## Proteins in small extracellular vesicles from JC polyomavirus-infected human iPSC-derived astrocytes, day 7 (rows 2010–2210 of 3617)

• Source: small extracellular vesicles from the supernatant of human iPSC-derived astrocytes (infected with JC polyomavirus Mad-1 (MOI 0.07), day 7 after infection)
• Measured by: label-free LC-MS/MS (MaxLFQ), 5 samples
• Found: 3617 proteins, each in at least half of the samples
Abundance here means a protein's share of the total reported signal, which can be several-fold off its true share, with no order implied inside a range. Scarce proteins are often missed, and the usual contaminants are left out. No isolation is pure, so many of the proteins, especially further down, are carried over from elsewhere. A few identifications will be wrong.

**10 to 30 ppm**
ABCC4 (ATP-binding cassette sub-family C member 4): annotated in: basolateral cell membrane and apical cell membrane; ACADM (Medium-chain specific acyl-CoA dehydrogenase, mitochondrial): annotated in: mitochondrion; ACTR10 (Actin-related protein 10): annotated in: cytoplasm and cytoskeleton; ADAM15 (Disintegrin and metalloproteinase domain-containing protein 15): annotated in: endomembrane system and cell junction; ADAR (Double-stranded RNA-specific adenosine deaminase): annotated in: cytoplasm and nucleus; ADPRS (ADP-ribosylhydrolase ARH3): annotated in: nucleus and cytoplasm; ALAD (Delta-aminolevulinic acid dehydratase): annotated in: cytoplasm and cytosol; ALDH18A1 (Delta-1-pyrroline-5-carboxylate synthase): annotated in: mitochondrion; APPL2 (DCC-interacting protein 13-beta): annotated in: early endosome membrane and nucleus; ARF5 (ADP-ribosylation factor 5): annotated in: Golgi and cytoplasm; ASL (Argininosuccinate lyase); ATG3 (Ubiquitin-like-conjugating enzyme ATG3): annotated in: cytoplasm; ATP5PD (ATP synthase peripheral stalk subunit d, mitochondrial): annotated in: mitochondrion; BAG3 (BAG family molecular chaperone regulator 3): annotated in: nucleus and cytoplasm; BDH2 (Dehydrogenase/reductase SDR family member 6): annotated in: cytoplasm; BORCS7 (BLOC-1-related complex subunit 7): annotated in: lysosome; BPNT2 (Golgi-resident adenosine 3',5'-bisphosphate 3'-phosphatase): annotated in: Golgi; CACHD1 (VWFA and cache domain-containing protein 1): annotated in: membrane.
CARM1 (Histone-arginine methyltransferase CARM1): annotated in: nucleus and cytoplasm; CASP1 (Caspase-1): annotated in: cytoplasm and cell membrane; CAST (Calpastatin); CBFB (Core-binding factor subunit beta): annotated in: nucleus; CD2AP (CD2-associated protein): annotated in: cytoplasm and cytoskeleton; CD320 (CD320 antigen): annotated in: cell membrane; CDC42EP1 (Cdc42 effector protein 1): annotated in: endomembrane system and cytoplasm; CDV3 (Protein CDV3 homolog): annotated in: cytoplasm; CEP89 (Centrosomal protein of 89 kDa): annotated in: cytoplasm and cytosol; CHST14 (Carbohydrate sulfotransferase 14): annotated in: Golgi; CKAP2 (Cytoskeleton-associated protein 2): annotated in: cytoplasm and cytoskeleton; CLASP1 (CLIP-associating protein 1): annotated in: cytoplasm and cytoskeleton; CLIP2 (CAP-Gly domain-containing linker protein 2): annotated in: cytoplasm and cytoskeleton; COMMD3 (COMM domain-containing protein 3): annotated in: cytoplasm and nucleus; COMMD6 (COMM domain-containing protein 6): annotated in: nucleus and cytoplasm; COPS7A (COP9 signalosome complex subunit 7a): annotated in: cytoplasm and nucleus; CPNE4 (Copine-4); CS (Citrate synthase, mitochondrial): annotated in: mitochondrion.
CSNK1G1 (Casein kinase I isoform gamma-1): annotated in: cytoplasm; CSNK2A2 (Casein kinase II subunit alpha'): annotated in: nucleus and cytoplasm; CTPS2 (CTP synthase 2); CUL5 (Cullin-5): annotated in: nucleus; DAPK3 (Death-associated protein kinase 3): annotated in: nucleus and pml body; DCTN6 (Dynactin subunit 6): annotated in: cytoplasm and cytoskeleton; DLG5 (Disks large homolog 5): annotated in: cell junction and cell membrane; DLGAP4 (Disks large-associated protein 4): annotated in: membrane; DNAJC9 (DnaJ homolog subfamily C member 9): annotated in: nucleus and cytoplasm; DOCK1 (Dedicator of cytokinesis protein 1): annotated in: cytoplasm and membrane; DOHH (Deoxyhypusine hydroxylase); DPYS (Dihydropyrimidinase); DRG1 (Developmentally-regulated GTP-binding protein 1): annotated in: nucleus and cytoplasm; EFL1 (Elongation factor-like GTPase 1); EHBP1 (EH domain-binding protein 1): annotated in: cytoplasm and membrane; EIF3K (Eukaryotic translation initiation factor 3 subunit K): annotated in: nucleus and cytoplasm; EIF3M (Eukaryotic translation initiation factor 3 subunit M): annotated in: cytoplasm; EMC2 (ER membrane protein complex subunit 2): annotated in: endoplasmic reticulum.
ENOPH1 (Enolase-phosphatase E1): annotated in: cytoplasm and nucleus; EXOC2 (Exocyst complex component 2): annotated in: midbody and midbody ring; EXOC4 (Exocyst complex component 4): annotated in: midbody and midbody ring; FAF2 (FAS-associated factor 2): annotated in: cytoplasm and lipid droplet; FAM3C (Protein FAM3C): annotated in: secreted and cytoplasmic vesicle; FARP2 (FERM, ARHGEF and pleckstrin domain-containing protein 2); FAT3 (Protocadherin Fat 3): annotated in: membrane; FBN2 (Fibrillin-2): annotated in: secreted and extracellular space; FKBP15 (FK506-binding protein 15): annotated in: cytoplasm and cell projection; FRYL (Protein furry homolog-like); FRZB (Secreted frizzled-related protein 3): annotated in: secreted; GAA (Lysosomal alpha-glucosidase): annotated in: lysosome; GDPD2 (Glycerophosphoinositol inositolphosphodiesterase GDPD2): annotated in: cell membrane and cytoplasm; GEMIN5 (Gem-associated protein 5): annotated in: nucleus and nucleoplasm; GGCT (Gamma-glutamylcyclotransferase); GMFB (Glia maturation factor beta); GOLGA3 (Golgin subfamily A member 3): annotated in: cytoplasm and Golgi; GORASP2 (Golgi reassembly-stacking protein 2): annotated in: Golgi and endoplasmic reticulum.
GRK6 (G protein-coupled receptor kinase 6): annotated in: membrane; HBS1L (HBS1-like protein): annotated in: cytoplasm; HDGFL2 (Hepatoma-derived growth factor-related protein 2): annotated in: nucleus and cytoplasm; HMBS (Porphobilinogen deaminase): annotated in: cytoplasm and cytosol; HMGB1 (High mobility group protein B1): annotated in: nucleus and chromosome; HOMER3 (Homer protein homolog 3): annotated in: cytoplasm and postsynaptic density; HSBP1 (Heat shock factor-binding protein 1): annotated in: nucleus; HSD17B12 (Very-long-chain 3-oxoacyl-CoA reductase): annotated in: endoplasmic reticulum; HSPA13 (Heat shock 70 kDa protein 13): annotated in: microsome and endoplasmic reticulum; ICAM5 (Intercellular adhesion molecule 5): annotated in: membrane; INPPL1 (Phosphatidylinositol 3,4,5-trisphosphate 5-phosphatase 2): annotated in: cytoplasm and cytosol; ITFG1 (T-cell immunomodulatory protein): annotated in: secreted and membrane; ITGA1 (Integrin alpha-1): annotated in: membrane; KPNA4 (Importin subunit alpha-3): annotated in: cytoplasm and nucleus; KPNA6 (Importin subunit alpha-7); LANCL1 (Glutathione S-transferase LANCL1): annotated in: cytoplasm and cell membrane; LRRC8A (Volume-regulated anion channel subunit LRRC8A): annotated in: cell membrane and lysosome; LSM1 (U6 snRNA-associated Sm-like protein LSm1): annotated in: cytoplasm and p-body.
LSM2 (U6 snRNA-associated Sm-like protein LSm2): annotated in: nucleus; LSM7 (U6 snRNA-associated Sm-like protein LSm7): annotated in: nucleus; MACROH2A2 (Core histone macro-H2A.2): annotated in: nucleus and chromosome; MAPRE2 (Microtubule-associated protein RP/EB family member 2): annotated in: cytoplasm and cytoskeleton; MARK3 (MAP/microtubule affinity-regulating kinase 3): annotated in: cell membrane and cell projection; MAT2B (Methionine adenosyltransferase 2 subunit beta); MCC (Colorectal mutant cancer protein): annotated in: cell membrane and cell projection; MESD (LRP chaperone MESD): annotated in: endoplasmic reticulum; MLEC (Malectin): annotated in: endoplasmic reticulum; MOB1A (MOB kinase activator 1A); MPP1 (55 kDa erythrocyte membrane protein): annotated in: cell membrane and cell projection; MRTO4 (mRNA turnover protein 4 homolog): annotated in: nucleus and nucleolus; MTMR2 (Phosphatidylinositol-3,5-bisphosphate 3-phosphatase MTMR2): annotated in: cytoplasm and early endosome membrane; MTR (Methionine synthase): annotated in: cytoplasm; MYCBP (c-Myc-binding protein): annotated in: cytoplasm and nucleus; NCEH1 (Neutral cholesterol ester hydrolase 1): annotated in: cell membrane and microsome; NEDD4 (E3 ubiquitin-protein ligase NEDD4): annotated in: cytoplasm and nucleus; NEFL (Neurofilament light polypeptide): annotated in: cell projection and axon.
NEMF (Ribosome quality control complex subunit NEMF): annotated in: cytoplasm and cytosol; NHSL1 (NHS-like protein 1); NNMT (Nicotinamide N-methyltransferase): annotated in: cytoplasm; NPC2 (NPC intracellular cholesterol transporter 2): annotated in: secreted and endoplasmic reticulum; NQO2 (Ribosyldihydronicotinamide dehydrogenase [quinone]): annotated in: cytoplasm; NT5C (5'(3')-deoxyribonucleotidase, cytosolic type): annotated in: cytoplasm; OPCML (Opioid-binding protein/cell adhesion molecule): annotated in: cell membrane; OTUD6B (Deubiquitinase OTUD6B); PAF1 (RNA polymerase II-associated factor 1 homolog): annotated in: nucleus; PALS1 (Protein PALS1): annotated in: Golgi and cell membrane; PCDHGC5 (Protocadherin gamma-C5): annotated in: cell membrane; PCOLCE2 (Procollagen C-endopeptidase enhancer 2): annotated in: secreted; PCSK5 (Proprotein convertase subtilisin/kexin type 5): annotated in: secreted and endomembrane system; PCYOX1 (Prenylcysteine oxidase 1): annotated in: lysosome; PELI1 (E3 ubiquitin-protein ligase pellino homolog 1): annotated in: chromosome; PHACTR4 (Phosphatase and actin regulator 4): annotated in: cytoplasm and cell projection; PLOD3 (Multifunctional procollagen lysine hydroxylase and glycosyltransferase LH3): annotated in: rough endoplasmic reticulum and endoplasmic reticulum; PNP (Purine nucleoside phosphorylase): annotated in: cytoplasm.
PPIH (Peptidyl-prolyl cis-trans isomerase H): annotated in: nucleus and cytoplasm; PPP1R21 (Protein phosphatase 1 regulatory subunit 21): annotated in: early endosome; PPP2R5E (Serine/threonine-protein phosphatase 2A 56 kDa regulatory subunit epsilon isoform): annotated in: cytoplasm; PRCP (Lysosomal Pro-X carboxypeptidase): annotated in: lysosome; PREB (Guanine nucleotide-exchange factor SEC12): annotated in: endoplasmic reticulum and nucleus; PREPL (Prolyl endopeptidase-like): annotated in: cytoplasm and cytosol; PRKACA (cAMP-dependent protein kinase catalytic subunit alpha): annotated in: cytoplasm and cell membrane; PRPS2 (Ribose-phosphate pyrophosphokinase 2); PSIP1 (PC4 and SFRS1-interacting protein): annotated in: nucleus; PSMB3 (Proteasome subunit beta type-3): annotated in: cytoplasm and nucleus; PSMB9 (Proteasome subunit beta type-9): annotated in: cytoplasm and nucleus; PSME3 (Proteasome activator complex subunit 3): annotated in: nucleus and cytoplasm; PTGES2 (Prostaglandin E synthase 2): annotated in: Golgi and cytoplasm; PTPN14 (Tyrosine-protein phosphatase non-receptor type 14): annotated in: cytoplasm and cytoskeleton; PTRHD1 (Putative peptidyl-tRNA hydrolase PTRHD1); PUF60 (Poly(U)-binding-splicing factor PUF60): annotated in: nucleus; RAB11FIP5 (Rab11 family-interacting protein 5): annotated in: cytoplasm and recycling endosome membrane; RAE1 (mRNA export factor RAE1): annotated in: cytoplasm and nucleus.
RANBP2 (E3 SUMO-protein ligase RanBP2): annotated in: nucleus and nuclear pore complex; REEP5 (Receptor expression-enhancing protein 5): annotated in: endoplasmic reticulum and sarcoplasmic reticulum membrane; RGMA (Repulsive guidance molecule A): annotated in: cell membrane; RIDA (2-iminobutanoate/2-iminopropanoate deaminase): annotated in: cytoplasm and nucleus; RILPL1 (RILP-like protein 1): annotated in: cytoplasm and cytosol; RIT1 (GTP-binding protein Rit1): annotated in: cell membrane; RNPS1 (RNA-binding protein with serine-rich domain 1): annotated in: nucleus and cytoplasm; RPA2 (Replication protein A 32 kDa subunit): annotated in: nucleus and pml body; RPS27L (Ribosomal protein eS27-like); SDF2 (Stromal cell-derived factor 2): annotated in: secreted; SDF2L1 (Stromal cell-derived factor 2-like protein 1): annotated in: endoplasmic reticulum; SEC24C (Protein transport protein Sec24C): annotated in: cytoplasmic vesicle and copii-coated vesicle membrane; SFXN1 (Sideroflexin-1): annotated in: mitochondrion; SHC1 (SHC-transforming protein 1): annotated in: cytoplasm and cell junction; SKIC2 (Superkiller complex protein 2): annotated in: nucleus and cytoplasm; SLC23A2 (Solute carrier family 23 member 2): annotated in: cell membrane; SLC38A2 (Sodium-coupled neutral amino acid symporter 2): annotated in: cell membrane; SLC8A1 (Sodium/calcium exchanger 1): annotated in: cell membrane.
SMC1A (Structural maintenance of chromosomes protein 1A): annotated in: nucleus and chromosome; SPAST (Spastin): annotated in: membrane and endoplasmic reticulum; SPTLC1 (Serine palmitoyltransferase 1): annotated in: endoplasmic reticulum; SRSF7 (Serine/arginine-rich splicing factor 7): annotated in: nucleus and cytoplasm; STOML2 (Stomatin-like protein 2, mitochondrial): annotated in: cell membrane and mitochondrion; STRN3 (Striatin-3): annotated in: cytoplasm and membrane; STX1B (Syntaxin-1B): annotated in: membrane and nucleus; SURF4 (Surfeit locus protein 4): annotated in: endoplasmic reticulum and Golgi; SYT11 (Synaptotagmin-11): annotated in: cytoplasmic vesicle membrane and perikaryon; SYTL2 (Synaptotagmin-like protein 2): annotated in: cytoplasm and cell membrane; TAOK3 (Serine/threonine-protein kinase TAO3): annotated in: cytoplasm and cell membrane; TBC1D10B (TBC1 domain family member 10B): annotated in: cytoplasm and cell membrane; TBC1D15 (TBC1 domain family member 15): annotated in: cytoplasm; TBCC (Tubulin-specific chaperone C): annotated in: cytoplasm; TBCE (Tubulin-specific chaperone E): annotated in: cytoplasm and cytoskeleton; THBS3 (Thrombospondin-3); THOP1 (Thimet oligopeptidase): annotated in: cytoplasm; THRAP3 (Thyroid hormone receptor-associated protein 3): annotated in: nucleus and nucleoplasm.
TOMM70 (Mitochondrial import receptor subunit TOM70): annotated in: mitochondrion; TPPP3 (Tubulin polymerization-promoting protein family member 3): annotated in: cytoplasm and cytoskeleton; TSN (Translin): annotated in: cytoplasm and nucleus; TSNAX (Translin-associated protein X): annotated in: cytoplasm and perinuclear region; TSR1 (Pre-rRNA-processing protein TSR1 homolog): annotated in: nucleus and nucleolus; TTC9C (Tetratricopeptide repeat protein 9C); TTYH2 (Protein tweety homolog 2): annotated in: cell membrane; TXNDC9 (Thioredoxin domain-containing protein 9): annotated in: cytoplasm and nucleus; UAP1L1 (UDP-N-acetylhexosamine pyrophosphorylase-like protein 1); UBASH3B (Ubiquitin-associated and SH3 domain-containing protein B): annotated in: cytoplasm and nucleus; UBE2L6 (Ubiquitin/ISG15-conjugating enzyme E2 L6); UFL1 (E3 UFM1-protein ligase 1): annotated in: endoplasmic reticulum and cytoplasm; UNC119B (Protein unc-119 homolog B): annotated in: cell projection and cilium; UNC45A (Protein unc-45 homolog A): annotated in: cytoplasm and perinuclear region; USP10 (Ubiquitin carboxyl-terminal hydrolase 10): annotated in: cytoplasm and nucleus; VAV2 (Guanine nucleotide exchange factor VAV2); VPS29 (Vacuolar protein sorting-associated protein 29): annotated in: cytoplasm and membrane; WASHC3 (WASH complex subunit 3): annotated in: early endosome.
WDR20 (WD repeat-containing protein 20): annotated in: cytoplasm and nucleus; XPO7 (Exportin-7): annotated in: cytoplasm and nucleus; ZC3H15 (Zinc finger CCCH domain-containing protein 15): annotated in: cytoplasm and nucleus.